# gamma-Glutamyl-epsilon-lysine

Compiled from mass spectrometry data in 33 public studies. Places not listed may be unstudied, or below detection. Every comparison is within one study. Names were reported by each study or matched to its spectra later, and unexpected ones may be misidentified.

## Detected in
blood plasma (Homo sapiens): 6 studies
blood serum (Mus musculus): 4 studies
feces (Homo sapiens): 3 studies
cecal contents (Mus musculus): 3 studies
blood plasma (Mus musculus): 3 studies
skeletal muscle (Bos taurus): 2 studies
blood serum (Homo sapiens): 2 studies
urine (Homo sapiens): 2 studies
colon contents (Mus musculus): 2 studies
right ventricle (Rattus norvegicus): 2 studies
MDCK cells (Canis lupus familiaris): 1 study
blood serum (Homo sapiens with Plasmodium falciparum): 1 study
liver (Homo sapiens): 1 study
fallopian tube epithelial cells (Homo sapiens): 1 study
ovarian cancer cells (Homo sapiens): 1 study
cerebrospinal fluid (Homo sapiens): 1 study
cecal contents (Mus musculus with Clostridioides difficile): 1 study
lung (Mus musculus): 1 study
feces (Mus musculus): 1 study
blood plasma (Mus musculus with Plasmodium chabaudi): 1 study
cecum (Mus musculus with Escherichia coli): 1 study
cecum (Mus musculus): 1 study
cultured kidney cells (Mus musculus): 1 study
heart (Mus musculus): 1 study
colon mucosa (Mus musculus): 1 study
proximal small intestine contents (Mus musculus): 1 study
mid small intestine contents (Mus musculus): 1 study
distal small intestine contents (Mus musculus): 1 study
gastrocnemius muscle (Mus musculus): 1 study
blood plasma (Rattus norvegicus): 1 study
feces (microbial community with Homo sapiens): 1 study

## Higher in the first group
amoxicillin vs vehicle — luminal contents of the cecum of C57BL/6 mice — 5x (n=6)
amoxicillin vs vehicle — luminal contents of the colon of C57BL/6 mice — 7.4x (n=5)
ozone vs air, both on control water — lung tissue of adult male C57BL/6J mice — 2.4x (n=8)
monocrotaline with vehicle vs control — right ventricular free wall of adult male rats — 2.2x (n=10)
pasture-finished vs grain-finished — cooked pectoralis profundus muscle of Black Angus cattle — 1.6x (n=18)

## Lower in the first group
db/db diabetic vs db/m control, both at night (ZT17) — EDTA blood plasma of 10-month-old male db/db mice vs EDTA blood plasma of 10-month-old male db/m mice — 7.5x (n=3)
low-dose glucagon infusion 4 h vs before infusion — blood plasma of healthy adults with overweight or obesity — 1.6x (n=11)
high-dose glucagon infusion 71 h vs before infusion — blood plasma of healthy adults with overweight or obesity — 1.6x (n=10)
high-dose glucagon vs placebo, both at 71 h of infusion — blood plasma of healthy adults with overweight or obesity — 1.8x (n=10)
ozone vs air exposure, both on normal drinking water — serum of adult male C57BL/6J mice — 1.7x (n=8)
STZ plus high-fat diet (STAM) vs control at 7 weeks of age — serum of male C57BL/6 STAM-model mice at 7 weeks of age — 1.7x (n=5)
30 h after C. difficile challenge vs before challenge — cecal content of cefoperazone-treated adult C57BL/6 mice — 3.8x (n=7)
Exoc5 knockdown vs control — canine MDCK kidney cells — 1.8x (n=6)
SC144 vs vehicle, both in monocrotaline rats — right ventricular free wall of adult male rats — 1.6x (n=10)